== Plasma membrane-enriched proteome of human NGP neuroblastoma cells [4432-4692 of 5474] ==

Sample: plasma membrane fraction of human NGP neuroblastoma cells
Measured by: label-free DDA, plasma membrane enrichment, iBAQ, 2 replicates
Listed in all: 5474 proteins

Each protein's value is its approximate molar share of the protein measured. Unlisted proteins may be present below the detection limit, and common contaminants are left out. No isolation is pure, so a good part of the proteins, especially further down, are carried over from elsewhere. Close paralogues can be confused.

rank	symbol	protein id	protein name	share (ppm)	usual location
4432	DCUN1D3	Q8IWE4	DCN1-like protein 3	3.4	cell membrane and cytoplasm
4433	DNPEP	Q9ULA0	Aspartyl aminopeptidase	3.4	cytoplasm
4434	ARFIP2	P53365	Arfaptin-2	3.4	Golgi
4435	ARHGAP5	Q13017	Rho GTPase-activating protein 5	3.4	cytoplasm and cell membrane
4436	INTS2	Q9H0H0	Integrator complex subunit 2	3.4	nucleus and cytoplasm
4437	PCDH1	Q08174	Protocadherin-1	3.4	cell junction and cell membrane
4438	SMYD5	Q6GMV2	Protein-lysine N-trimethyltransferase SMYD5	3.4	cytoplasm
4439	POLR2G	P62487	DNA-directed RNA polymerase II subunit RPB7	3.4	nucleus
4440	UBR7	Q8N806	Putative E3 ubiquitin-protein ligase UBR7	3.4	
4441	ARMH3	Q5T2E6	Armadillo-like helical domain-containing protein 3	3.4	Golgi and cytoplasm
4442	UBE2F	Q969M7	NEDD8-conjugating enzyme UBE2F	3.4	
4443	MXRA5	Q9NR99	Matrix-remodeling-associated protein 5	3.4	secreted
4444	PPP3CB	P16298	Serine/threonine-protein phosphatase 2B catalytic subunit beta isoform	3.4	cytoplasm
4445	PEX6	Q13608	Peroxisomal ATPase PEX6	3.4	cytoplasm and cytosol
4446	CACHD1	Q5VU97	VWFA and cache domain-containing protein 1	3.4	membrane
4447	SLC27A2	O14975	Long-chain fatty acid transport protein 2	3.4	endoplasmic reticulum and peroxisome
4448	OSMR	Q99650	Oncostatin-M-specific receptor subunit beta	3.4	membrane
4449	MCRIP1	C9JLW8	Mapk-regulated corepressor-interacting protein 1	3.4	nucleus and cytoplasm
4450	B4GALT4	O60513	Beta-1,4-galactosyltransferase 4	3.4	Golgi and secreted
4451	URB2	Q14146	Unhealthy ribosome biogenesis protein 2 homolog	3.4	nucleus and nucleolus
4452	ADGRE5	P48960	Adhesion G protein-coupled receptor E5	3.4	cell membrane and secreted
4453	TOX4/TOX/TOX3	O94842	TOX high mobility group box family member 4	3.4	nucleus and chromosome
4454	PRKAR2A	P13861	cAMP-dependent protein kinase type II-alpha regulatory subunit	3.4	cytoplasm and cell membrane
4455	PAG1	Q9NWQ8	Phosphoprotein associated with glycosphingolipid-enriched microdomains 1	3.3	cell membrane
4456	SDC4	P31431	Syndecan-4	3.3	membrane and secreted
4457	KATNA1	O75449	Katanin p60 ATPase-containing subunit A1	3.3	cytoplasm and midbody
4458	THADA	Q6YHU6	tRNA (32-2'-O)-methyltransferase regulator THADA	3.3	
4459	ZNF512B	Q96KM6	Zinc finger protein 512B	3.3	nucleus
4460	NKAIN1	Q4KMZ8	Sodium/potassium-transporting ATPase subunit beta-1-interacting protein 1	3.3	cell membrane
4461	RACGAP1	Q9H0H5	Rac GTPase-activating protein 1	3.3	nucleus and cytoplasm
4462	FAM3A	P98173	Protein FAM3A	3.3	secreted
4463	TSC1	Q92574	Hamartin	3.3	lysosome and cytoplasm
4464	ALG6	Q9Y672	Dolichyl pyrophosphate Man9GlcNAc2 alpha-1,3-glucosyltransferase	3.3	endoplasmic reticulum
4465	IQSEC1	Q6DN90	IQ motif and SEC7 domain-containing protein 1	3.3	cytoplasm and nucleus
4466	SLC16A2	P36021	Monocarboxylate transporter 8	3.3	cell membrane and apical cell membrane
4467	PDZRN3	Q9UPQ7	E3 ubiquitin-protein ligase PDZRN3	3.3	synapse and cytoplasm
4468	TMEM131	Q92545	Transmembrane protein 131	3.3	membrane
4469	CFAP45	Q9UL16	Cilia- and flagella-associated protein 45	3.3	cytoplasm and cytoskeleton
4470	CLIP2	Q9UDT6	CAP-Gly domain-containing linker protein 2	3.3	cytoplasm and cytoskeleton
4471	HTRA2	O43464	Serine protease HTRA2, mitochondrial	3.3	mitochondrion and endoplasmic reticulum
4472	FAM171B	Q6P995	Protein FAM171B	3.3	cytoplasmic granule and membrane
4473	SLC35C1	Q96A29	GDP-fucose transporter 1	3.3	Golgi
4474	MT-ND5	P03915	NADH-ubiquinone oxidoreductase chain 5	3.3	mitochondrion
4475	MCCC1	Q96RQ3	Methylcrotonoyl-CoA carboxylase subunit alpha, mitochondrial	3.3	mitochondrion
4476	MRPS18B	Q9Y676	Small ribosomal subunit protein mS40	3.3	mitochondrion
4477	RABEPK	Q7Z6M1	Rab9 effector protein with kelch motifs	3.3	cytoplasm and endosome membrane
4478	RSF1	Q96T23	Remodeling and spacing factor 1	3.3	nucleus
4479	GORAB	Q5T7V8	RAB6-interacting golgin	3.3	cytoplasm and Golgi
4480	B3GLCT	Q6Y288	Beta-1,3-glucosyltransferase	3.3	endoplasmic reticulum
4481	VMA22	Q96NT0	Vacuolar ATPase assembly protein VMA22	3.3	endosome and lysosome
4482	UTP25	Q68CQ4	U3 small nucleolar RNA-associated protein 25 homolog	3.3	nucleus and nucleolus
4483	THOC1	Q96FV9	THO complex subunit 1	3.2	nucleus and nucleoplasm
4484	KSR1	Q8IVT5	Kinase suppressor of Ras 1	3.2	cytoplasm and membrane
4485	POLA1	P09884	DNA polymerase alpha catalytic subunit	3.2	nucleus and cytoplasm
4486	ARHGAP35	Q9NRY4	Rho GTPase-activating protein 35	3.2	cytoplasm and cytoskeleton
4487	STAU2	Q9NUL3	Double-stranded RNA-binding protein Staufen homolog 2	3.2	cytoplasm and nucleus
4488	PPEF1	O14829	Serine/threonine-protein phosphatase with EF-hands 1	3.2	
4489	PPP4R1	Q8TF05	Serine/threonine-protein phosphatase 4 regulatory subunit 1	3.2	
4490	CPNE8	Q86YQ8	Copine-8	3.2	
4491	ERMP1	Q7Z2K6	Endoplasmic reticulum metallopeptidase 1	3.2	endoplasmic reticulum
4492	COIL	P38432	Coilin	3.2	nucleus and cajal body
4493	TBC1D9B	Q66K14	TBC1 domain family member 9B	3.2	membrane
4494	LARS2	Q15031	Leucine--tRNA ligase, mitochondrial	3.2	mitochondrion
4495	KIF2C	Q99661	Kinesin-like protein KIF2C	3.2	cytoplasm and cytoskeleton
4496	EXT2	Q93063	Exostosin-2	3.2	Golgi and endoplasmic reticulum
4497	CDK12	Q9NYV4	Cyclin-dependent kinase 12	3.2	nucleus
4498	PDE10A	Q9Y233	cAMP and cAMP-inhibited cGMP 3',5'-cyclic phosphodiesterase 10A	3.2	cytoplasm and cytosol
4499	GABRG2	P18507	Gamma-aminobutyric acid receptor subunit gamma-2	3.2	postsynaptic cell membrane and cell membrane
4500	UNC119B	A6NIH7	Protein unc-119 homolog B	3.2	cell projection and cilium
4501	TSPAN33	Q86UF1	Tetraspanin-33	3.2	cell membrane and cell junction
4502	PLS1	Q14651	Plastin-1	3.2	cytoplasm and cell projection
4503	TLE3	Q04726	Transducin-like enhancer protein 3	3.2	nucleus
4504	RANBP10	Q6VN20	Ran-binding protein 10	3.2	cytoplasm and cytosol
4505	MAGI3	Q5TCQ9	Membrane-associated guanylate kinase, WW and PDZ domain-containing protein 3	3.2	cell membrane and cell junction
4506	KRIT1	O00522	Krev interaction trapped protein 1	3.1	cytoplasm and cytoskeleton
4507	CNOT8	Q9UFF9	CCR4-NOT transcription complex subunit 8	3.1	cytoplasm and nucleus
4508	UBE2H	P62256	Ubiquitin-conjugating enzyme E2 H	3.1	
4509	ZNF598	Q86UK7	E3 ubiquitin-protein ligase ZNF598	3.1	cytoplasm and cytosol
4510	IRF2BP2	Q7Z5L9	Interferon regulatory factor 2-binding protein 2	3.1	cytoplasm and nucleus
4511	C6orf89	Q6UWU4	Bombesin receptor-activated protein C6orf89	3.1	Golgi and midbody
4512	MRPL22	Q9NWU5	Large ribosomal subunit protein uL22m	3.1	mitochondrion
4513	SCYL1	Q96KG9	N-terminal kinase-like protein	3.1	cytoplasm and cytoskeleton
4514	PLA2G4B	P0C869	Cytosolic phospholipase A2 beta	3.1	cytoplasm and cytosol
4515	GXYLT1	Q4G148	Glucoside xylosyltransferase 1	3.1	membrane
4516	GPR180	Q86V85	Integral membrane protein GPR180	3.1	membrane
4517	PTPN13	Q12923	Tyrosine-protein phosphatase non-receptor type 13	3.1	cytoplasm and cytoskeleton
4518	HTATSF1	O43719	17S U2 SnRNP complex component HTATSF1	3.1	nucleus and chromosome
4519	NELL2	Q99435	Protein kinase C-binding protein NELL2	3.1	secreted
4520	EXOC6	Q8TAG9	Exocyst complex component 6	3.1	cytoplasm and perinuclear region
4521	HELZ	P42694	Probable helicase with zinc finger domain	3.1	nucleus
4522	CDK11A/CDK11B	Q9UQ88	Cyclin-dependent kinase 11A	3.1	cytoplasm and nucleus
4523	NCOA4	Q13772	Nuclear receptor coactivator 4	3.1	cytoplasmic vesicle and autophagosome
4524	CHRNA5	P30532	Neuronal acetylcholine receptor subunit alpha-5	3.1	synaptic cell membrane and cell membrane
4525	MRPS11	P82912	Small ribosomal subunit protein uS11m	3	mitochondrion
4526	ST3GAL4	Q11206	CMP-N-acetylneuraminate-beta-galactosamide-alpha-2,3-sialyltransferase 4	3	Golgi and secreted
4527	LOXL1	Q08397	Lysyl oxidase homolog 1	3	secreted and extracellular space
4528	SLC10A7	Q0GE19	Sodium/bile acid cotransporter 7	3	cell membrane and endoplasmic reticulum
4529	POLE4	Q9NR33	DNA polymerase epsilon subunit 4	3	nucleus
4530	GLTP	Q9NZD2	Glycolipid transfer protein	3	cytoplasm
4531	MRPL39	Q9NYK5	Large ribosomal subunit protein mL39	3	mitochondrion
4532	LRP10	Q7Z4F1	Low-density lipoprotein receptor-related protein 10	3	membrane and coated pit
4533	C1orf226	A1L170	Uncharacterized protein C1orf226	3	
4534	UBE3A	Q05086	Ubiquitin-protein ligase E3A	3	cytoplasm and nucleus
4535	BSDC1	Q9NW68	BSD domain-containing protein 1	3	
4536	ZNRF3	Q9ULT6	E3 ubiquitin-protein ligase ZNRF3	3	cell membrane
4537	LYSMD3	Q7Z3D4	LysM and putative peptidoglycan-binding domain-containing protein 3	3	cell membrane and Golgi
4538	CC2D1A	Q6P1N0	Coiled-coil and C2 domain-containing protein 1A	3	cytoplasm and nucleus
4539	MYO5A	Q9Y4I1	Unconventional myosin-Va	3	
4540	GRIK2	Q13002	Glutamate receptor ionotropic, kainate 2	3	cell membrane and postsynaptic cell membrane
4541	PTPMT1	Q8WUK0	Phosphatidylglycerophosphatase and protein-tyrosine phosphatase 1	3	mitochondrion
4542	PTCH1	Q13635	Protein patched homolog 1	3	cell membrane
4543	MELK	Q14680	Maternal embryonic leucine zipper kinase	3	cell membrane
4544	NDRG4	Q9ULP0	Protein NDRG4	3	cytoplasm and cytosol
4545	PIGQ	Q9BRB3	Phosphatidylinositol N-acetylglucosaminyltransferase subunit Q	3	membrane
4546	HERC2	O95714	E3 ubiquitin-protein ligase HERC2	3	cytoplasm and cytoskeleton
4547	REEP3	Q6NUK4	Receptor expression-enhancing protein 3	3	endoplasmic reticulum
4548	MINDY1	Q8N5J2	Ubiquitin carboxyl-terminal hydrolase MINDY-1	3	
4549	GFM2	Q969S9	Ribosome-releasing factor 2, mitochondrial	3	mitochondrion
4550	CTIF	O43310	CBP80/20-dependent translation initiation factor	3	cytoplasm and perinuclear region
4551	SLC35G2	Q8TBE7	Solute carrier family 35 member G2	3	cell membrane and cytoplasmic vesicle
4552	TOM1L2	Q6ZVM7	TOM1-like protein 2	3	
4553	HYAL2	Q12891	Hyaluronidase-2	3	cell membrane
4554	STRIP1	Q5VSL9	Striatin-interacting protein 1	3	cytoplasm
4555	RBMXL1	Q96E39	RNA binding motif protein, X-linked-like-1	3	nucleus
4556	CMTR1	Q8N1G2	Cap-specific mRNA (nucleoside-2'-O-)-methyltransferase 1	2.9	nucleus
4557	EPHX1	P07099	Epoxide hydrolase 1	2.9	microsome membrane and endoplasmic reticulum
4558	SYN1	P17600	Synapsin-1	2.9	synapse and Golgi
4559	SEMA6A	Q9H2E6	Semaphorin-6A	2.9	cell membrane
4560	MYLK	Q15746	Myosin light chain kinase, smooth muscle	2.9	cytoplasm and cell projection
4561	GATA3	P23771	Trans-acting T-cell-specific transcription factor GATA-3	2.9	nucleus
4562	FANCD2	Q9BXW9	Fanconi anemia group D2 protein	2.9	nucleus
4563	NAGPA	Q9UK23	N-acetylglucosamine-1-phosphodiester alpha-N-acetylglucosaminidase	2.9	Golgi
4564	EPHB3	P54753	Ephrin type-B receptor 3	2.9	cell membrane and cell projection
4565	NCAPG2	Q86XI2	Condensin-2 complex subunit G2	2.9	nucleus
4566	RRBP1	Q9P2E9	Ribosome-binding protein 1	2.9	endoplasmic reticulum
4567	PDIA2	Q13087	Protein disulfide-isomerase A2	2.9	endoplasmic reticulum
4568	PPP1R9A	Q9ULJ8	Neurabin-1	2.9	cytoplasm and cytoskeleton
4569	RING1	Q06587	E3 ubiquitin-protein ligase RING1	2.9	nucleus
4570	NGDN	Q8NEJ9	Neuroguidin	2.9	nucleus and nucleolus
4571	METTL2B/METTL2A	Q6P1Q9	tRNA N(3)-cytidine methyltransferase METTL2B	2.9	cytoplasm
4572	IDH3B	O43837	Isocitrate dehydrogenase [NAD] subunit beta, mitochondrial	2.9	mitochondrion
4573	MAIP1	Q8WWC4	m-AAA protease-interacting protein 1, mitochondrial	2.9	mitochondrion
4574	MRPL53	Q96EL3	Large ribosomal subunit protein mL53	2.9	mitochondrion
4575	TIMMDC1	Q9NPL8	Complex I assembly factor TIMMDC1, mitochondrial	2.9	mitochondrion
4576	PPP1R21	Q6ZMI0	Protein phosphatase 1 regulatory subunit 21	2.9	early endosome
4577	POLR3E	Q9NVU0	DNA-directed RNA polymerase III subunit RPC5	2.9	nucleus
4578	CHST3	Q7LGC8	Carbohydrate sulfotransferase 3	2.8	Golgi
4579	PIGA	P37287	Phosphatidylinositol N-acetylglucosaminyltransferase subunit A	2.8	endoplasmic reticulum
4580	DPCD	Q9BVM2	Protein DPCD	2.8	
4581	HEATR5A	Q86XA9	HEAT repeat-containing protein 5A	2.8	
4582	WDR59	Q6PJI9	GATOR2 complex protein WDR59	2.8	lysosome
4583	VASN	Q6EMK4	Vasorin	2.8	membrane and secreted
4584	NCEH1	Q6PIU2	Neutral cholesterol ester hydrolase 1	2.8	cell membrane and microsome
4585	PEX5L	Q8IYB4	PEX5-related protein	2.8	cytoplasm and membrane
4586	KLHL13	Q9P2N7	Kelch-like protein 13	2.8	
4587	IGFBPL1	Q8WX77	Insulin-like growth factor-binding protein-like 1	2.8	secreted
4588	TSC2	P49815	Tuberin	2.8	lysosome and cytoplasm
4589	ECT2	Q9H8V3	Protein ECT2	2.8	nucleus and cytoplasm
4590	ECI2	O75521	Enoyl-CoA delta isomerase 2	2.8	mitochondrion and peroxisome
4591	ARHGEF11	O15085	Rho guanine nucleotide exchange factor 11	2.8	cytoplasm and membrane
4592	FNBP1L	Q5T0N5	Formin-binding protein 1-like	2.8	cytoplasm and cytoskeleton
4593	DIPK1A	Q5T7M9	Divergent protein kinase domain 1A	2.8	endoplasmic reticulum
4594	COPS7A	Q9UBW8	COP9 signalosome complex subunit 7a	2.8	cytoplasm and nucleus
4595	ADARB1	P78563	Double-stranded RNA-specific editase 1	2.8	nucleus and nucleolus
4596	SDK1	Q7Z5N4	Protein sidekick-1	2.8	cell membrane and synapse
4597	ARFGEF2	Q9Y6D5	Brefeldin A-inhibited guanine nucleotide-exchange protein 2	2.8	cytoplasm and membrane
4598	RABGGTA	Q92696	Geranylgeranyl transferase type-2 subunit alpha	2.8	
4599	VEZF1	Q14119	Vascular endothelial zinc finger 1	2.8	nucleus
4600	MED27	Q6P2C8	Mediator of RNA polymerase II transcription subunit 27	2.8	nucleus
4601	CLEC16A	Q2KHT3	Protein CLEC16A	2.8	endosome membrane and lysosome
4602	SSU72	Q9NP77	RNA polymerase II subunit A C-terminal domain phosphatase SSU72	2.8	nucleus and cytoplasm
4603	SRGAP1	Q7Z6B7	SLIT-ROBO Rho GTPase-activating protein 1	2.8	
4604	B4GALNT1	Q00973	Beta-1,4 N-acetylgalactosaminyltransferase 1	2.8	Golgi
4605	HPF1	Q9NWY4	Histone PARylation factor 1	2.7	chromosome and nucleus
4606	SAFB2	Q14151	Scaffold attachment factor B2	2.7	cytoplasm and nucleus
4607	BRAT1	Q6PJG6	Integrator complex assembly factor BRAT1	2.7	nucleus and cytoplasm
4608	ERC1	Q8IUD2	ELKS/Rab6-interacting/CAST family member 1	2.7	cytoplasm and cytoskeleton
4609	MFGE8	Q08431	Lactadherin	2.7	membrane and secreted
4610	RETSAT	Q6NUM9	All-trans-retinol 13,14-reductase	2.7	endoplasmic reticulum
4611	GRAMD4	Q6IC98	GRAM domain-containing protein 4	2.7	mitochondrion and endoplasmic reticulum
4612	ITGA8	P53708	Integrin alpha-8	2.7	membrane and cell membrane
4613	PATL1	Q86TB9	Protein PAT1 homolog 1	2.7	cytoplasm and p-body
4614	BABAM1	Q9NWV8	BRISC and BRCA1-A complex member 1	2.7	cytoplasm and nucleus
4615	USP8	P40818	Ubiquitin carboxyl-terminal hydrolase 8	2.7	cytoplasm and nucleus
4616	STXBP4	Q6ZWJ1	Syntaxin-binding protein 4	2.7	cytoplasm
4617	TARS2	Q9BW92	Threonine--tRNA ligase, mitochondrial	2.7	mitochondrion
4618	DPH1	Q9BZG8	2-(3-amino-3-carboxypropyl)histidine synthase subunit 1	2.7	nucleus and cytoplasm
4619	METTL16	Q86W50	RNA N(6)-adenosine-methyltransferase METTL16	2.7	nucleus and cytoplasm
4620	CDH24	Q86UP0	Cadherin-24	2.7	cell membrane
4621	TRAPPC12	Q8WVT3	Trafficking protein particle complex subunit 12	2.7	endoplasmic reticulum and nucleus
4622	NETO2	Q8NC67	Neuropilin and tolloid-like protein 2	2.7	membrane
4623	MICU3	Q86XE3	Calcium uptake protein 3, mitochondrial	2.7	mitochondrion
4624	DACH1	Q9UI36	Dachshund homolog 1	2.7	nucleus
4625	TANC1	Q9C0D5	Protein TANC1	2.7	postsynaptic density
4626	SLC25A25	Q6KCM7	Mitochondrial adenyl nucleotide antiporter SLC25A25	2.7	mitochondrion
4627	KIF26B	Q2KJY2	Kinesin-like protein KIF26B	2.7	cytoplasm and cytoskeleton
4628	CHPF2	Q9P2E5	Chondroitin sulfate glucuronyltransferase	2.7	Golgi
4629	SAMD1	Q6SPF0	Sterile alpha motif domain-containing protein 1	2.7	nucleus and chromosome
4630	SUCLA2	Q9P2R7	Succinate--CoA ligase [ADP-forming] subunit beta, mitochondrial	2.7	mitochondrion
4631	NAV1	Q8NEY1	Neuron navigator 1	2.7	cytoplasm and cytoskeleton
4632	SMC5	Q8IY18	Structural maintenance of chromosomes protein 5	2.7	nucleus and chromosome
4633	CHPF	Q8IZ52	Chondroitin sulfate synthase 2	2.7	Golgi and cytoplasm
4634	LRCH1	Q9Y2L9	Leucine-rich repeat and calponin homology domain-containing protein 1	2.7	cytoplasm
4635	RELCH	Q9P260	RAB11-binding protein RELCH	2.7	recycling endosome and Golgi
4636	MRPL43	Q8N983	Large ribosomal subunit protein mL43	2.6	mitochondrion
4637	IQGAP3	Q86VI3	Ras GTPase-activating-like protein IQGAP3	2.6	
4638	MFN1	Q8IWA4	Mitofusin-1	2.6	mitochondrion and cytoplasm
4639	GCDH	Q92947	Glutaryl-CoA dehydrogenase, mitochondrial	2.6	mitochondrion
4640	CDS1	Q92903	Phosphatidate cytidylyltransferase 1	2.6	endoplasmic reticulum
4641	PAK5	Q9P286	Serine/threonine-protein kinase PAK 5	2.6	mitochondrion and cytoplasm
4642	MRPL10	Q7Z7H8	Large ribosomal subunit protein uL10m	2.6	mitochondrion
4643	NSMAF	Q92636	Protein FAN	2.6	
4644	CUL4B	Q13620	Cullin-4B	2.6	cytoplasm and nucleus
4645	KLRG2	A4D1S0	Killer cell lectin-like receptor subfamily G member 2	2.6	membrane
4646	EFCAB14	O75071	EF-hand calcium-binding domain-containing protein 14	2.6	
4647	WNK1	Q9H4A3	Serine/threonine-protein kinase WNK1	2.6	cytoplasm and nucleus
4648	IL17RA	Q96F46	Interleukin-17 receptor A	2.6	cell membrane and secreted
4649	DNM3	Q9UQ16	Dynamin-3	2.6	cytoplasm and cytoskeleton
4650	NIT1	Q86X76	Deaminated glutathione amidase	2.6	mitochondrion and cytoplasm
4651	PTPN23	Q9H3S7	Tyrosine-protein phosphatase non-receptor type 23	2.6	nucleus and cytoplasm
4652	VRK3	Q8IV63	Serine/threonine-protein kinase VRK3	2.6	nucleus and cytoplasm
4653	BTN3A2	P78410	Butyrophilin subfamily 3 member A2	2.6	cell membrane
4654	ACTL6B	O94805	Actin-like protein 6B	2.6	nucleus
4655	FAM219B	Q5XKK7	Protein FAM219B	2.6	
4656	MCCC2	Q9HCC0	Methylcrotonoyl-CoA carboxylase beta chain, mitochondrial	2.6	mitochondrion
4657	UBXN8	O00124	UBX domain-containing protein 8	2.6	endoplasmic reticulum
4658	NIPSNAP2	O75323	Protein NipSnap homolog 2	2.6	mitochondrion
4659	MGAT4B	Q9UQ53	Alpha-1,3-mannosyl-glycoprotein 4-beta-N-acetylglucosaminyltransferase B	2.6	Golgi
4660	HEATR6	Q6AI08	HEAT repeat-containing protein 6	2.6	
4661	TOE1	Q96GM8	Target of EGR1 protein 1	2.6	nucleus and nucleolus
4662	POLR3B	Q9NW08	DNA-directed RNA polymerase III subunit RPC2	2.6	nucleus and cytoplasm
4663	FAM151A	Q8WW52	Protein FAM151A	2.5	membrane
4664	KBTBD2	Q8IY47	Kelch repeat and BTB domain-containing protein 2	2.5	
4665	ANKMY2	Q8IV38	Ankyrin repeat and MYND domain-containing protein 2	2.5	cell projection and cilium
4666	XRN1	Q8IZH2	5'-3' exoribonuclease 1	2.5	cytoplasm
4667	MMTAG2	Q9BU76	Multiple myeloma tumor-associated protein 2	2.5	
4668	KCNAB2	Q13303	Voltage-gated potassium channel subunit beta-2	2.5	cytoplasm and membrane
4669	BRSK2	Q8IWQ3	Serine/threonine-protein kinase BRSK2	2.5	cytoplasm and cytoskeleton
4670	SDCCAG8	Q86SQ7	Serologically defined colon cancer antigen 8	2.5	cytoplasm and cytoskeleton
4671	VPS13A	Q96RL7	Intermembrane lipid transfer protein VPS13A	2.5	mitochondrion and endoplasmic reticulum
4672	ALK	Q9UM73	ALK tyrosine kinase receptor	2.5	cell membrane
4673	ANKZF1	Q9H8Y5	tRNA endonuclease ANKZF1	2.5	cytoplasm
4674	GTF2H3	Q13889	General transcription factor IIH subunit 3	2.5	nucleus
4675	APAF1	O14727	Apoptotic protease-activating factor 1	2.5	cytoplasm
4676	USP36	Q9P275	Ubiquitin carboxyl-terminal hydrolase 36	2.5	nucleus and nucleolus
4677	CCP110	O43303	Centriolar coiled-coil protein of 110 kDa	2.5	cytoplasm and cytoskeleton
4678	WDR6	Q9NNW5	tRNA (34-2'-O)-methyltransferase regulator WDR6	2.5	cytoplasm
4679	USP48	Q86UV5	Ubiquitin carboxyl-terminal hydrolase 48	2.5	cytoplasm and nucleus
4680	ARAF	P10398	Serine/threonine-protein kinase A-Raf	2.5	
4681	TRAPPC11	Q7Z392	Trafficking protein particle complex subunit 11	2.5	Golgi
4682	MED29	Q9NX70	Mediator of RNA polymerase II transcription subunit 29	2.5	nucleus
4683	UNK	Q9C0B0	RING finger protein unkempt homolog	2.5	cytoplasm
4684	MADD	Q8WXG6	MAP kinase-activating death domain protein	2.5	cell membrane and cytoplasm
4685	GOLGA4	Q13439	Golgin subfamily A member 4	2.4	cytoplasm and Golgi
4686	SCLY	Q96I15	Selenocysteine lyase	2.4	cytoplasm and cytosol
4687	FZD1	Q9UP38	Frizzled-1	2.4	cell membrane
4688	PBRM1	Q86U86	Protein polybromo-1	2.4	nucleus
4689	TENM2	Q9NT68	Teneurin-2	2.4	cell membrane and presynaptic cell membrane
4690	DNASE1L1	P49184	Deoxyribonuclease-1-like 1	2.4	endoplasmic reticulum
4691	EIF2AK4	Q9P2K8	eIF-2-alpha kinase GCN2	2.4	cytoplasm
4692	ANK3	Q12955	Ankyrin-3	2.4	cytoplasm and cytoskeleton